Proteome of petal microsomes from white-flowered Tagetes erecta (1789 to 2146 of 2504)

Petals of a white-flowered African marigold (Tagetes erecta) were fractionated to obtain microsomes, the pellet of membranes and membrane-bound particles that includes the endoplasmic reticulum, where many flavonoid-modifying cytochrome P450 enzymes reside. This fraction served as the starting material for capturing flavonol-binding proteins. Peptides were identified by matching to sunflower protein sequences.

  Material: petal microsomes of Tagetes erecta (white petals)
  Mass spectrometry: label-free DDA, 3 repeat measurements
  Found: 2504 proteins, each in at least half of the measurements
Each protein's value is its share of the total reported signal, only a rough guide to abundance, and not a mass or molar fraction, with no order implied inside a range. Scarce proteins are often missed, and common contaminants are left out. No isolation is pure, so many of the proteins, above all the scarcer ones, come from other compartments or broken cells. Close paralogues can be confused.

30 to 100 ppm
  LOC110863908 probable UDP-arabinose 4-epimerase 3 isoform X1
  LOC110864245 dephospho-CoA kinase-like isoform X2
  LOC110864699 vesicle-associated protein 1-2-like
  LOC110864709 cytochrome P450 76AD1-like
  LOC110864772 protein TRIGALACTOSYLDIACYLGLYCEROL 4, chloroplastic isoform X1
  LOC110864887 14-3-3-like protein D
  LOC110864908 probable receptor-like protein kinase At2g42960
  LOC110865083 protein CLMP1
  LOC110865459 acetylornithine deacetylase-like
  LOC110865471 glutamate-rich WD repeat-containing protein 1-like
  LOC110865486 17.8 kDa class I heat shock protein-like
  LOC110865532 uncharacterized protein LOC110865532
  LOC110865572 glutamine--fructose-6-phosphate aminotransferase [isomerizing] 2
  LOC110865622 2-oxoglutarate dehydrogenase, mitochondrial-like
  LOC110865964 hexokinase-2, chloroplastic
  LOC110866733 T-complex protein 1 subunit delta-like
  LOC110867649 uncharacterized protein LOC110867649
  LOC110868248 activator of 90 kDa heat shock protein ATPase homolog
  LOC110868496 5-methyltetrahydropteroyltriglutamate--homocysteine methyltransferase
  LOC110868586 sulfite oxidase-like isoform X1
  LOC110868683 chaperone protein ClpB4, mitochondrial
  LOC110868789 peroxisomal nicotinamide adenine dinucleotide carrier
  LOC110868870 delta-1-pyrroline-5-carboxylate synthase-like
  LOC110868957 sedoheptulose-1,7-bisphosphatase, chloroplastic-like
  LOC110869007 serine/threonine-protein phosphatase PP2A-2 catalytic subunit-like
  LOC110869262 sorbitol dehydrogenase
  LOC110869665 uncharacterized protein LOC110869665
  LOC110870314 glyoxylate/succinic semialdehyde reductase 1
  LOC110870668 probably inactive leucine-rich repeat receptor-like protein kinase At5g48380
  LOC110872251 cinnamoyl-CoA reductase 2-like isoform X1
  LOC110872381 pleiotropic drug resistance protein 2-like
  LOC110872626 probable methyltransferase PMT11
  LOC110872667 ABC transporter I family member 6, chloroplastic
  LOC110873269 TOM1-like protein 5
  LOC110873633 uncharacterized protein LOC110873633
  LOC110873856 UDP-D-apiose/UDP-D-xylose synthase 2-like
  LOC110873864 uncharacterized protein C20orf24 homolog
  LOC110874558 thioredoxin-like protein Clot
  LOC110876424 glycosyltransferase-like KOBITO 1
  LOC110877314 2-oxoglutarate dehydrogenase, mitochondrial-like
  LOC110877593 probable serine/threonine-protein kinase At4g35230
  LOC110877613 ER lumen protein-retaining receptor-like
  LOC110877727 ABC transporter G family member 39-like
  LOC110878145 probable leucine-rich repeat receptor-like protein kinase IMK3
  LOC110878478 calcium-dependent protein kinase 28 isoform X1
  LOC110878626 eukaryotic translation initiation factor 3 subunit E
  LOC110878635 probable LRR receptor-like serine/threonine-protein kinase RFK1 isoform X1
  LOC110878761 protochlorophyllide reductase-like
  LOC110878808 long chain acyl-CoA synthetase 9, chloroplastic-like
  LOC110878825 cytochrome P450 84A1-like
  LOC110879020 dentin sialophosphoprotein-like isoform X1
  LOC110879970 CRAL-TRIO domain-containing protein YKL091C-like
  LOC110880015 4-coumarate--CoA ligase 2-like
  LOC110881058 benzyl alcohol O-benzoyltransferase-like
  LOC110881306 probable LRR receptor-like serine/threonine-protein kinase At1g67720
  LOC110883802 phospho-2-dehydro-3-deoxyheptonate aldolase 1, chloroplastic-like
  LOC110883825 peroxidase 12-like
  LOC110884120 probable transmembrane GTPase FZO-like, chloroplastic
  LOC110884250 bifunctional protein FolD 2
  LOC110884361 ABC transporter B family member 21-like isoform X1
  LOC110884551 NLR family CARD domain-containing protein 3 isoform X1
  LOC110884590 probable glycosyltransferase STELLO2
  LOC110884686 eukaryotic translation initiation factor 3 subunit H
  LOC110884807 acetyl-coenzyme A carboxylase carboxyl transferase subunit alpha, chloroplastic-like
  LOC110884954 beta-xylosidase/alpha-L-arabinofuranosidase 2-like
  LOC110885000 pyruvate decarboxylase 2-like
  LOC110885038 AMP deaminase-like
  LOC110885195 probable CDP-diacylglycerol--inositol 3-phosphatidyltransferase 2
  LOC110885524 calcium-dependent protein kinase 7-like
  LOC110885878 ubiquitin-conjugating enzyme E2 35
  LOC110886276 chaperone protein dnaJ 10-like
  LOC110886388 mannosyl-oligosaccharide 1,2-alpha-mannosidase MNS1-like
  LOC110886395 exocyst complex component EXO84B-like
  LOC110886430 oligouridylate-binding protein 1B-like
  LOC110886474 glyoxylate/succinic semialdehyde reductase 2, chloroplastic isoform X1
  LOC110886672 40S ribosomal protein S6-like
  LOC110886859 ABC transporter G family member 32-like
  LOC110886918 peroxiredoxin-2C-like
  LOC110889275 actin-related protein 4
  LOC110889492 alpha-(1,4)-fucosyltransferase
  LOC110889644 uncharacterized protein LOC110889644
  LOC110889737 60S ribosomal protein L3
  LOC110890135 probable protein phosphatase 2C 66
  LOC110890208 uncharacterized protein LOC110890208
  LOC110890357 probable protein phosphatase 2C 9
  LOC110890733 glutathione reductase, cytosolic-like
  LOC110891030 protein SUPPRESSOR OF K(+) TRANSPORT GROWTH DEFECT 1
  LOC110891107 syntaxin-132-like
  LOC110891513 DEAD-box ATP-dependent RNA helicase 56-like isoform X1
  LOC110891534 nuclear export mediator factor Nemf isoform X1
  LOC110893795 proline-rich receptor-like protein kinase PERK1
  LOC110893851 phospholipase D alpha 1-like
  LOC110894763 leukotriene A-4 hydrolase homolog
  LOC110894822 calcium-transporting ATPase 3, endoplasmic reticulum-type isoform X1
  LOC110895453 protein ABA DEFICIENT 4, chloroplastic isoform X1
  LOC110895474 heat shock 70 kDa protein 15-like
  LOC110895542 ABC transporter G family member 7 isoform X1
  LOC110897522 endoplasmic reticulum oxidoreductin-1-like isoform X1
  LOC110897568 delta(12) fatty acid desaturase FAD2-like
  LOC110897853 glutathione S-transferase T1-like
  LOC110897982 probable methyltransferase PMT6 isoform X1
  LOC110898146 homogentisate solanesyltransferase, chloroplastic
  LOC110898291 lipid phosphate phosphatase gamma-like
  LOC110898457 tetraspanin-3-like
  LOC110898709 26S proteasome non-ATPase regulatory subunit 13 homolog B-like
  LOC110898912 probable methyltransferase PMT28
  LOC110899061 CLIP-associated protein
  LOC110899312 probable LRR receptor-like serine/threonine-protein kinase At1g53430
  LOC110899478 cellulose synthase-like protein G3
  LOC110900374 pre-mRNA cleavage factor Im 25 kDa subunit 2 isoform X1
  LOC110903696 uncharacterized protein LOC110903696
  LOC110904207 4-hydroxyphenylpyruvate dioxygenase
  LOC110904344 sucrose-phosphatase 2-like
  LOC110904616 ERAD-associated E3 ubiquitin-protein ligase component HRD3A-like
  LOC110904733 actin-like
  LOC110904838 glycerol-3-phosphate acyltransferase 3-like
  LOC110904985 CDP-diacylglycerol--glycerol-3-phosphate 3-phosphatidyltransferase 2-like
  LOC110905060 probable calcium-binding protein CML13
  LOC110907942 actin cytoskeleton-regulatory complex protein pan1-like
  LOC110908651 transcription factor Pur-alpha 1
  LOC110908967 ultraviolet-B receptor UVR8-like
  LOC110909140 plant intracellular Ras-group-related LRR protein 4-like
  LOC110909230 probable glycosyltransferase At5g03795
  LOC110909349 uncharacterized protein LOC110909349
  LOC110909476 plastidic ATP/ADP-transporter-like
  LOC110909850 protein LURP-one-related 15-like
  LOC110909911 calcium-dependent protein kinase 13-like
  LOC110910020 amino acid transporter AVT6A-like
  LOC110910148 protein LOW PSII ACCUMULATION 1, chloroplastic
  LOC110910310 sulfate transporter 3.1-like
  LOC110910516 acetylornithine aminotransferase, chloroplastic/mitochondrial-like
  LOC110910826 1-aminocyclopropane-1-carboxylate oxidase-like
  LOC110910957 uncharacterized protein LOC110910957
  LOC110911020 ADP-ribosylation factor-like protein 8a
  LOC110911404 protein VAC14 homolog
  LOC110911733 cullin-4-like
  LOC110911782 ABC transporter C family member 2-like isoform X1
  LOC110911853 putative serine/threonine-protein kinase
  LOC110911930 eukaryotic translation initiation factor 2A
  LOC110912046 arginine--tRNA ligase, chloroplastic/mitochondrial-like
  LOC110912269 uncharacterized protein LOC110912269
  LOC110912396 ABC transporter B family member 27-like
  LOC110912460 protein furry homolog-like
  LOC110912482 pre-mRNA-processing factor 17
  LOC110912685 protein ECERIFERUM 1-like isoform X1
  LOC110912753 probable inactive ATP-dependent zinc metalloprotease FTSHI 4, chloroplastic
  LOC110915119 cell number regulator 6 isoform X1
  LOC110915183 uncharacterized protein LOC110915183
  LOC110915284 DNA-binding protein SMUBP-2
  LOC110915607 membrane-associated 30 kDa protein, chloroplastic-like isoform X1
  LOC110916614 protein PHOX1-like
  LOC110916663 40S ribosomal protein S29
  LOC110917577 protein KINESIN LIGHT CHAIN-RELATED 3-like
  LOC110917963 bifunctional riboflavin biosynthesis protein RIBA 1, chloroplastic-like
  LOC110917981 putative leucine-rich repeat receptor-like serine/threonine-protein kinase At2g14440
  LOC110918169 probable galacturonosyltransferase 4 isoform X1
  LOC110919852 E3 ubiquitin-protein ligase UPL2-like
  LOC110920633 uncharacterized protein At1g04910-like
  LOC110920720 vacuolar fusion protein CCZ1 homolog B-like isoform X1
  LOC110921092 extra-large guanine nucleotide-binding protein 3-like isoform X1
  LOC110921189 ATP synthase subunit O, mitochondrial-like
  LOC110921356 BRASSINOSTEROID INSENSITIVE 1-associated receptor kinase 1-like
  LOC110921504 replication factor C subunit 3
  LOC110921944 UDP-glucose 6-dehydrogenase 3-like
  LOC110922157 uncharacterized protein LOC110922157
  LOC110922258 lysophospholipid acyltransferase 1-like
  LOC110922858 alpha-galactosidase 1-like isoform X1
  LOC110922976 synaptotagmin-5-like
  LOC110923443 probable galacturonosyltransferase 10
  LOC110925533 protein NRT1/ PTR FAMILY 6.1 isoform X1
  LOC110925553 fructose-bisphosphate aldolase 3, chloroplastic-like
  LOC110925852 cytochrome b-c1 complex subunit Rieske-4, mitochondrial-like
  LOC110926391 ylmG homolog protein 1-2, chloroplastic
  LOC110926493 COP9 signalosome complex subunit 5a-like
  LOC110926705 patellin-3-like
  LOC110927295 glycine-rich RNA-binding protein 4, mitochondrial-like
  LOC110927354 uncharacterized protein LOC110927354
  LOC110928635 uncharacterized protein At2g34160-like
  LOC110928688 probable sucrose-phosphate synthase 1
  LOC110928858 probable cyclic nucleotide-gated ion channel 5 isoform X1
  LOC110929498 uncharacterized protein At3g49720-like
  LOC110929508 protein DEK-like isoform X1
  LOC110929584 heat shock protein 90-6, mitochondrial
  LOC110930249 shionone synthase-like
  LOC110930311 ras-related protein Rab7-like
  LOC110930449 ABC transporter C family member 10-like
  LOC110930589 hsp70-Hsp90 organizing protein 2-like
  LOC110930663 3-isopropylmalate dehydratase small subunit 3-like
  LOC110930770 ornithine aminotransferase, mitochondrial
  LOC110930813 cellulose synthase A catalytic subunit 1
  LOC110930882 bifunctional nitrilase/nitrile hydratase NIT4B
  LOC110931024 oxysterol-binding protein-related protein 3A-like
  LOC110932380 AP-4 complex subunit epsilon-like, partial
  LOC110935438 protein STRUBBELIG-RECEPTOR FAMILY 7-like
  LOC110935629 plastidic ATP/ADP-transporter-like
  LOC110936809 G-type lectin S-receptor-like serine/threonine-protein kinase At1g34300
  LOC110937095 ubiquitin-NEDD8-like protein RUB2
  LOC110937396 uncharacterized protein LOC110937396
  LOC110937688 probable methyltransferase PMT15
  LOC110937791 mRNA-decapping enzyme-like protein
  LOC110937872 allantoinase
  LOC110938068 signal recognition particle subunit SRP72-like
  LOC110939820 uncharacterized protein LOC110939820
  LOC110940091 cytosolic enolase 3
  LOC110940097 probable serine/threonine-protein kinase BSK3
  LOC110940150 GDSL esterase/lipase At1g09390
  LOC110940313 nudix hydrolase 20, chloroplastic-like isoform X1
  LOC110940561 uncharacterized protein LOC110940561
  LOC110940636 villin-4-like
  LOC110940643 plasma membrane ATPase 4
  LOC110940699 phosphoglycolate phosphatase 1B, chloroplastic-like
  LOC110940701 NADPH--cytochrome P450 reductase-like
  LOC110940989 apoptosis-inducing factor 2-like
  LOC110941290 phospho-2-dehydro-3-deoxyheptonate aldolase 1, chloroplastic-like
  LOC110941464 uncharacterized protein LOC110941464
  LOC110941529 sialyltransferase-like protein 2
  LOC110941739 uncharacterized protein LOC110941739
  LOC110941751 betaine aldehyde dehydrogenase, chloroplastic-like
  LOC110942078 reactive Intermediate Deaminase A, chloroplastic-like
  LOC110942389 cytochrome c oxidase subunit 6b-1-like
  rps16 Small ribosomal subunit protein bS16c
  rps2 Small ribosomal subunit protein uS2c
  rps3 Small ribosomal subunit protein uS3c
  ycf2 Ycf2 (chloroplast)

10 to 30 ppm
  LOC110864025 ABC transporter C family member 12-like isoform X1
  LOC110864853 CDPK-related kinase 3-like
  LOC110864893 nucleolin 1-like isoform X1
  LOC110864945 methylcrotonoyl-CoA carboxylase subunit alpha, mitochondrial
  LOC110864981 multiple organellar RNA editing factor 2, chloroplastic-like
  LOC110865011 26S proteasome non-ATPase regulatory subunit 13 homolog A
  LOC110865033 arabinosyltransferase XEG113-like
  LOC110865326 peptidyl-prolyl cis-trans isomerase PASTICCINO1
  LOC110865472 protein transport protein Sec24-like At4g32640
  LOC110867917 glutamate decarboxylase
  LOC110867918 transmembrane 9 superfamily member 2-like
  LOC110868278 protein plastid transcriptionally active 16, chloroplastic-like
  LOC110868342 internal alternative NAD(P)H-ubiquinone oxidoreductase A2, mitochondrial-like
  LOC110868569 uncharacterized protein LOC110868569
  LOC110868826 histidinol dehydrogenase, chloroplastic isoform X1
  LOC110869122 probable inactive receptor kinase At5g58300
  LOC110869224 GTPase-activating protein gyp7-like isoform X1
  LOC110871853 60S ribosomal protein L10-like
  LOC110871956 cytochrome b5
  LOC110872284 4-hydroxy-3-methylbut-2-enyl diphosphate reductase, chloroplastic-like
  LOC110872415 malate dehydrogenase
  LOC110872750 probable leucine-rich repeat receptor-like protein kinase IMK3
  LOC110873676 uncharacterized protein LOC110873676
  LOC110873726 28 kDa ribonucleoprotein, chloroplastic-like
  LOC110874427 serine/threonine-protein kinase GRIK2-like isoform X1
  LOC110875173 dihydroorotate dehydrogenase (quinone), mitochondrial-like isoform X1
  LOC110876741 pyruvate kinase, cytosolic isozyme-like
  LOC110877744 Golgi apparatus membrane protein-like protein ECHIDNA
  LOC110878032 uncharacterized protein LOC110878032
  LOC110878749 beta-adaptin-like protein A
  LOC110879111 probable ubiquitin conjugation factor E4
  LOC110879969 probable beta-1,4-xylosyltransferase IRX10L
  LOC110879976 probable alpha-mannosidase At5g13980
  LOC110884254 ABC transporter C family member 14-like
  LOC110884639 trafficking protein particle complex II-specific subunit 130 homolog isoform X1
  LOC110885193 probable protein phosphatase 2C 10
  LOC110885343 putative calcium-transporting ATPase 11, plasma membrane-type
  LOC110885530 40S ribosomal protein S20-1-like
  LOC110885669 DUF21 domain-containing protein At4g33700-like
  LOC110886013 glucan endo-1,3-beta-glucosidase 12-like
  LOC110886053 probable LRR receptor-like serine/threonine-protein kinase At2g16250
  LOC110886071 ras-related protein Rab7
  LOC110886075 phosphatidylinositol 4-kinase alpha 1-like isoform X1
  LOC110886469 casein kinase 1-like protein 2 isoform X1
  LOC110886497 mannose-1-phosphate guanylyltransferase 1-like
  LOC110886727 protein TRIGALACTOSYLDIACYLGLYCEROL 1, chloroplastic
  LOC110889302 uncharacterized protein At3g49720-like
  LOC110889304 nucleolar GTP-binding protein 1-like
  LOC110890213 microtubule-associated protein TORTIFOLIA1-like
  LOC110890456 acyl-CoA-binding domain-containing protein 4
  LOC110890490 uncharacterized protein LOC110890490
  LOC110891094 ubiquitin carboxyl-terminal hydrolase 12-like isoform X1
  LOC110893760 hexokinase-1-like
  LOC110894471 uncharacterized protein LOC110894471
  LOC110894627 serine carboxypeptidase-like 34
  LOC110894639 myosin-1-like isoform X1
  LOC110895031 AP-1 complex subunit gamma-2-like isoform X1
  LOC110895364 probable Xaa-Pro aminopeptidase P
  LOC110895841 alcohol dehydrogenase-like 6
  LOC110896198 protein MEI2-like 4 isoform X1
  LOC110897402 CDPK-related kinase 7-like
  LOC110897550 UBP1-associated protein 2A-like
  LOC110897850 beta-adaptin-like protein B
  LOC110898100 patellin-3-like
  LOC110898238 T-complex protein 1 subunit gamma
  LOC110898502 probable N-acetyl-gamma-glutamyl-phosphate reductase, chloroplastic isoform X1
  LOC110899285 uncharacterized protein LOC110899285 isoform X1
  LOC110899636 geraniol 8-hydroxylase-like
  LOC110899901 bifunctional nitrilase/nitrile hydratase NIT4B-like
  LOC110900098 vesicle-associated protein 1-2-like
  LOC110904338 ubiquitin carboxyl-terminal hydrolase 12-like
  LOC110904340 D-lactate dehydrogenase [cytochrome], mitochondrial
  LOC110904356 callose synthase 3-like
  LOC110904608 phosphoglucan phosphatase DSP4, amyloplastic isoform X1
  LOC110905050 UMP-CMP kinase-like
  LOC110907933 2-isopropylmalate synthase A-like
  LOC110907955 neutral ceramidase 2-like
  LOC110908952 calcium-binding mitochondrial carrier protein SCaMC-1-like
  LOC110909113 dol-P-Man:Man(6)GlcNAc(2)-PP-Dol alpha-1,2-mannosyltransferase
  LOC110909924 protein TRIGALACTOSYLDIACYLGLYCEROL 2, chloroplastic-like
  LOC110910474 26S proteasome regulatory subunit 4 homolog A
  LOC110910475 chaperonin CPN60-2, mitochondrial
  LOC110910954 probable inactive receptor kinase At5g10020
  LOC110912007 uncharacterized protein LOC110912007
  LOC110912668 glyceraldehyde-3-phosphate dehydrogenase B, chloroplastic-like
  LOC110915220 serine/threonine-protein kinase STY8-like
  LOC110915493 probable leucine-rich repeat receptor-like serine/threonine-protein kinase At3g14840 isoform X1
  LOC110915558 probable alpha,alpha-trehalose-phosphate synthase
  LOC110915851 eukaryotic translation initiation factor 5B-like
  LOC110916127 aluminum-activated malate transporter 4-like isoform X1
  LOC110916511 trafficking protein particle complex subunit 2-like
  LOC110916572 aromatic aminotransferase ISS1
  LOC110918458 ankyrin repeat domain-containing protein 2B-like
  LOC110918464 serine/threonine-protein phosphatase PP2A-2 catalytic subunit
  LOC110918486 26S proteasome non-ATPase regulatory subunit 6 homolog
  LOC110920618 protein EARLY-RESPONSIVE TO DEHYDRATION 7, chloroplastic-like
  LOC110921520 uncharacterized protein LOC110921520
  LOC110921605 cell division control protein 2 homolog A isoform X1
  LOC110926154 DEAD-box ATP-dependent RNA helicase 37-like
  LOC110926349 serine/threonine-protein kinase STY8-like
  LOC110927275 selenium-binding protein 1-like
  LOC110927327 beta-galactosidase 9-like
  LOC110928502 WD-40 repeat-containing protein MSI4-like
  LOC110928680 probable 6-phosphogluconolactonase 4, chloroplastic
  LOC110929272 probable leucine-rich repeat receptor-like protein kinase At5g49770
  LOC110929405 17.9 kDa class II heat shock protein-like
  LOC110929613 cytochrome b561, DM13 and DOMON domain-containing protein At5g54830
  LOC110929775 ABC transporter C family member 3-like
  LOC110930106 protein ENHANCED DISEASE RESISTANCE 2-like
  LOC110930115 phosphoribulokinase, chloroplastic-like
  LOC110930198 arginine--tRNA ligase, cytoplasmic-like
  LOC110930266 cellulose synthase-like protein G3
  LOC110930453 cytochrome P450 CYP82D47-like
  LOC110930456 protein HLB1-like isoform X1
  LOC110930697 non-specific lipid-transfer protein-like
  LOC110931110 pectinesterase 2-like
  LOC110936359 probable glutamyl endopeptidase, chloroplastic isoform X2
  LOC110936378 V-type proton ATPase subunit a3-like
  LOC110936513 galacturonosyltransferase 8-like
  LOC110936874 E3 ubiquitin-protein ligase UPL3-like
  LOC110937336 caffeic acid 3-O-methyltransferase-like
  LOC110937516 3-ketoacyl-CoA synthase 1-like
  LOC110937723 brefeldin A-inhibited guanine nucleotide-exchange protein 2-like
  LOC110937867 DNA-directed RNA polymerase II subunit RPB2-like
  LOC110938011 protein DETOXIFICATION 40-like
  LOC110940135 mitochondrial import inner membrane translocase subunit Tim9
  LOC110940182 ADP-ribosylation factor 1-like
  LOC110940787 signal recognition particle receptor subunit alpha homolog
  LOC110940917 temperature-induced lipocalin-1-like
  LOC110941991 calcium-dependent protein kinase 1-like
  LOC110942193 protein NPGR2-like
  LOC110942435 uncharacterized protein At5g03900, chloroplastic
  LOC110942492 U5 small nuclear ribonucleoprotein 40 kDa protein
  LOC110944547 UPF0051 protein ABCI8, chloroplastic